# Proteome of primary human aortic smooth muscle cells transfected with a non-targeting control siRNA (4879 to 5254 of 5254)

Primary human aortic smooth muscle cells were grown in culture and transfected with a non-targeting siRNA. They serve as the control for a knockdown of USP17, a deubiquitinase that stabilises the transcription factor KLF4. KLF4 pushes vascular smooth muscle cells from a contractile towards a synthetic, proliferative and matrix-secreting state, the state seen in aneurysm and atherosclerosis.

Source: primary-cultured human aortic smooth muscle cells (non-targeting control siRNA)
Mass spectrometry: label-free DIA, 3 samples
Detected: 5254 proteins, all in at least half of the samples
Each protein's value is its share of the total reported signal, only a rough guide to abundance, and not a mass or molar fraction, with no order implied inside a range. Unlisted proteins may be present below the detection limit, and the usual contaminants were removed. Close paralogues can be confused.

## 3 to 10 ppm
Putative histone PARylation factor 1-like (A8MVJ9); ABCB10 [Q9NRK6]; ABCB6 [Q9NP58]; ABHD12 [Q8N2K0]; ACADSB [P45954]; ADAMTS1 [Q9UHI8]; AFTPH [Q6ULP2]; AGO3 [Q9H9G7]; ALDH1L1 [O75891]; ALKBH5 [Q6P6C2]; ALKBH7 [Q9BT30]; AMMECR1 [Q9Y4X0]; ANAPC2 [Q9UJX6]; ANAPC5 [Q9UJX4]; ANGPTL4 [Q9BY76]; ANK1 [P16157]; ANKRD11 [Q6UB99]; APTX [Q7Z2E3]; ARL14EP [Q8N8R7].
ARL2BP [Q9Y2Y0]; ARRB1 [P49407]; ARRDC1 [Q8N5I2]; ATG4B [Q9Y4P1]; ATP1B1 [P05026]; ATP6V0A2 [Q9Y487]; ATP6V1D [Q9Y5K8]; ATXN3 [P54252]; AVL9 [Q8NBF6]; B3GALT6 [Q96L58]; B3GLCT [Q6Y288]; B4GALT1 [P15291]; B4GALT7 [Q9UBV7]; BAG4 [O95429]; BBS2 [Q9BXC9]; BCL2L12 [Q9HB09]; BMPER [Q8N8U9]; BORCS7 [Q96B45]; BTAF1 [O14981].
BTBD1 [Q9H0C5]; BTRC [Q9Y297]; BUD23 [O43709]; C1orf50 [Q9BV19]; C3orf38 [Q5JPI3]; CASC3 [O15234]; CAV2 [P51636]; CCDC61 [Q9Y6R9]; CCDC8 [Q9H0W5]; CCDC9B [Q6ZUT6]; CCT6B [Q92526]; CD55 [P08174]; CDAN1 [Q8IWY9]; CDR2L [Q86X02]; CEP131 [Q9UPN4]; CEP250 [Q9BV73]; CERCAM [Q5T4B2]; CIAO2A [Q9H5X1]; CLASP2 [O75122].
CLCN3 [P51790]; CLEC3B [P05452]; COIL [P38432]; COL16A1 [Q07092]; COMMD5 [Q9GZQ3]; COX17 [Q14061]; CRADD [P78560]; CRIPT [Q9P021]; CSGALNACT2 [Q8N6G5]; CUL9 [Q8IWT3]; CYP20A1 [Q6UW02]; DCP1A [Q9NPI6]; DDX31 [Q9H8H2]; DDX49 [Q9Y6V7]; DDX52 [Q9Y2R4]; DDX55 [Q8NHQ9]; DNAJB14 [Q8TBM8]; DPH2 [Q9BQC3]; DUS3L [Q96G46].
EGLN1 [Q9GZT9]; EPN2 [O95208]; ERCC3 [P19447]; ERCC6L [Q2NKX8]; ETV6 [P41212]; EVI5L [Q96CN4]; EXOSC3 [Q9NQT5]; EXOSC4 [Q9NPD3]; FAM193A [P78312]; FCF1 [Q9Y324]; FMN2 [Q9NZ56]; FPGS [Q05932]; FSD1 [Q9BTV5]; FUT11 [Q495W5]; GABPA [Q06546]; GATC [O43716]; GEMIN8 [Q9NWZ8]; GLE1 [Q53GS7]; GLTP [Q9NZD2].
GMDS [O60547]; GMPR [P36959]; GNA13 [Q14344]; GNA14 [O95837]; GNPAT [O15228]; GORAB [Q5T7V8]; GPAT4 [Q86UL3]; GRB14 [Q14449]; GSDMD [P57764]; GTF2H2 [Q13888]; GTPBP10 [A4D1E9]; H2BC17 [P23527]; H2BC18 [Q5QNW6]; H2BC9 [Q93079]; HECTD4 [Q9Y4D8]; IFT172 [Q9UG01]; INA [Q16352]; INPP4A [Q96PE3]; INTS3 [Q68E01].
INTS5 [Q6P9B9]; IPO8 [O15397]; ITFG1 [Q8TB96]; ITFG2 [Q969R8]; ITM2B [Q9Y287]; KATNAL1 [Q9BW62]; KCTD21 [Q4G0X4]; KDM1A [O60341]; KEAP1 [Q14145]; KIAA2013 [Q8IYS2]; KIF13A [Q9H1H9]; KIF15 [Q9NS87]; KIF20A [O95235]; KIFAP3 [Q92845]; KLHL5 [Q96PQ7]; KNOP1 [Q1ED39]; KNTC1 [P50748]; KYAT1 [Q16773]; L2HGDH [Q9H9P8].
LAMA4 [Q16363]; LDLRAP1 [Q5SW96]; LEO1 [Q8WVC0]; LGMN [Q99538]; LIG1 [P18858]; LIG4 [P49917]; LIN54 [Q6MZP7]; LRP10 [Q7Z4F1]; LRRC41 [Q15345]; LRRC8E [Q6NSJ5]; LSM6 [P62312]; LTN1 [O94822]; LZTR1 [Q8N653]; MAD1L1 [Q9Y6D9]; MAEA [Q7L5Y9]; MAIP1 [Q8WWC4]; MAN1A1 [P33908]; MAP3K6 [O95382]; MAPK10 [P53779].
MAPKAPK3 [Q16644]; MBD3 [O95983]; MBLAC1 [A4D2B0]; MCUB [Q9NWR8]; MED24 [O75448]; MIF4GD [A9UHW6]; MLH1 [P40692]; MMP2 [P08253]; MOB2 [Q70IA6]; MOCS3 [O95396]; MORC3 [Q14149]; MORF4L1 [Q9UBU8]; MPPE1 [Q53F39]; MRPL34 [Q9BQ48]; MT1F [P04733]; MXRA8 [Q9BRK3]; MYO1A [Q9UBC5]; NAAA [Q02083]; NARS2 [Q96I59].
NBEA [Q8NFP9]; NDUFAF3 [Q9BU61]; NEDD1 [Q8NHV4]; NGDN [Q8NEJ9]; NOL12 [Q9UGY1]; NOM1 [Q5C9Z4]; NSRP1 [Q9H0G5]; NUDT12 [Q9BQG2]; OPLAH [O14841]; OR51L1 [Q8NGJ5]; ORC2 [Q13416]; ORC3 [Q9UBD5]; OSBPL11 [Q9BXB4]; OSBPL1A [Q9BXW6]; OSBPL2 [Q9H1P3]; OSBPL5 [Q9H0X9]; OXSM [Q9NWU1]; PAAF1 [Q9BRP4]; PANK2 [Q9BZ23].
PANK3 [Q9H999]; PARN [O95453]; PDCD1LG2 [Q9BQ51]; PDPK2P [Q6A1A2]; PHACTR2 [O75167]; PHF14 [O94880]; PHKA1 [P46020]; PIGN [O95427]; PIK3R3 [Q92569]; PIP4K2C [Q8TBX8]; PITPNM1 [O00562]; PLEKHF2 [Q9H8W4]; PLPP7 [Q8NBV4]; POLB [P06746]; POLR1A [O95602]; POLR2G [P62487]; PPHLN1 [Q8NEY8]; PRDM10 [Q9NQV6]; PRKAB2 [O43741].
PRORP [O15091]; PROSER2 [Q86WR7]; PRR16 [Q569H4]; PSMB10 [P40306]; PSTPIP2 [Q9H939]; PTAR1 [Q7Z6K3]; QRSL1 [Q9H0R6]; RAF1 [P04049]; RBM23 [Q86U06]; RBPJ [Q06330]; REPS2 [Q8NFH8]; RND3 [P61587]; RNF41 [Q9H4P4]; RNGTT [O60942]; RPS6KA6 [Q9UK32]; RPUSD2 [Q8IZ73]; RXRB [P28702]; SCARF2 [Q96GP6]; SCFD2 [Q8WU76].
SDSL [Q96GA7]; SH2D4A [Q9H788]; SH3BGRL2 [Q9UJC5]; SIN3B [O75182]; SLC12A6 [Q9UHW9]; SLC25A12 [O75746]; SLC35F6 [Q8N357]; SLC39A7 [Q92504]; SLITRK4 [Q8IW52]; SLU7 [O95391]; SMC6 [Q96SB8]; SMG1 [Q96Q15]; SMG5 [Q9UPR3]; SMUG1 [Q53HV7]; SNX21 [Q969T3]; SNX32 [Q86XE0]; SPHK1 [Q9NYA1]; SPICE1 [Q8N0Z3]; SPR [P35270].
SPRY4 [Q9C004]; STARD4 [Q96DR4]; STK17A [Q9UEE5]; STK26 [Q9P289]; SULT1A2 [P50226]; SURF1 [Q15526]; SURF2 [Q15527]; SYF2 [O95926]; TACC3 [Q9Y6A5]; TANK [Q92844]; TARS2 [Q9BW92]; TBC1D22A [Q8WUA7]; TBCEL [Q5QJ74]; TBL1Y [Q9BQ87]; TENT2 [Q6PIY7]; TGFBRAP1 [Q8WUH2]; THADA [Q6YHU6]; THBD [P07204]; THNSL1 [Q8IYQ7].
TLK1 [Q9UKI8]; TLK2 [Q86UE8]; TOE1 [Q96GM8]; TPT1P8 [Q9HAU6]; TRAF3IP1 [Q8TDR0]; TRAF6 [Q9Y4K3]; TRAPPC10 [P48553]; TRIM11 [Q96F44]; TRIM26 [Q12899]; TRIM27 [P14373]; TRIM47 [Q96LD4]; TRMT2A [Q8IZ69]; TRUB1 [Q8WWH5]; TSPAN6 [O43657]; TTC27 [Q6P3X3]; TTI1 [O43156]; TXNL4A [P83876]; TXNRD2 [Q9NNW7]; UQCRQ [O14949].
URB2 [Q14146]; USP16 [Q9Y5T5]; USP34 [Q70CQ2]; UXS1 [Q8NBZ7]; VAMP4 [O75379]; VIRMA [Q69YN4]; VKORC1L1 [Q8N0U8]; VLDLR [P98155]; VPS39 [Q96JC1]; VPS41 [P49754]; VPS8 [Q8N3P4]; WDR70 [Q9NW82]; WIZ [O95785]; WTAP [Q15007]; WWC3 [Q9ULE0]; XPO6 [Q96QU8]; ZDHHC21 [Q8IVQ6]; ZFAND1 [Q8TCF1]; ZFP91 [Q96JP5].

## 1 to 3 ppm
ANKRD1 [Q15327]; ANKRD50 [Q9ULJ7]; ARMH3 [Q5T2E6]; C1GALT1 [Q9NS00]; CCDC92 [Q53HC0]; CDC23 [Q9UJX2]; CDK2AP1 [O14519]; CDK5RAP1 [Q96SZ6]; CDKN2AIPNL [Q96HQ2].
CES2 [O00748]; COMMD2 [Q86X83]; COQ6 [Q9Y2Z9]; DCUN1D5 [Q9BTE7]; DOCK1 [Q14185]; DUS2 [Q9NX74]; FBXO4 [Q9UKT5]; FGD6 [Q6ZV73]; FILIP1L [Q4L180].
HMGXB4 [Q9UGU5]; IFITM3 [Q01628]; IFT122 [Q9HBG6]; JMJD6 [Q6NYC1]; LRRTM1 [Q86UE6]; LYSMD3 [Q7Z3D4]; MAPK12 [P53778]; MED23 [Q9ULK4]; MEGF6 [O75095].
MPHOSPH8 [Q99549]; MRPL51 [Q4U2R6]; MT-ND4 [P03905]; MTMR12 [Q9C0I1]; MYO10 [Q9HD67]; PARVB [Q9HBI1]; PDF [Q9HBH1]; PHF12 [Q96QT6]; PIGU [Q9H490].
PKIA [P61925]; PLEKHA3 [Q9HB20]; PRXL2B [Q8TBF2]; PXK [Q7Z7A4]; RAD9A [Q99638]; RIMOC1 [A6NDU8]; RMDN2 [Q96LZ7]; SAMD4A [Q9UPU9]; SDCCAG8 [Q86SQ7].
SDR39U1 [Q9NRG7]; SIKE1 [Q9BRV8]; SIRPA [P78324]; SLC25A40 [Q8TBP6]; SLC26A2 [P50443]; SPAG1 [Q07617]; SPDL1 [Q96EA4]; SPG11 [Q96JI7]; SRPX [P78539].
TOP3B [O95985]; TP53RK [Q96S44]; TRAPPC6B [Q86SZ2]; TRIM41 [Q8WV44]; TTL [Q8NG68]; UBE2L6 [O14933]; UBTD2 [Q8WUN7]; USP22 [Q9UPT9]; USP36 [Q9P275].
UTP11 [Q9Y3A2]; WDR59 [Q6PJI9]; WRAP53 [Q9BUR4]; ZER1 [Q7Z7L7]; ZNF148 [Q9UQR1]; ZNF787 [Q6DD87]; ZNRD2 [O60232].

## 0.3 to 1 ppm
ATF7 [P17544]; GTF2H4 [Q92759].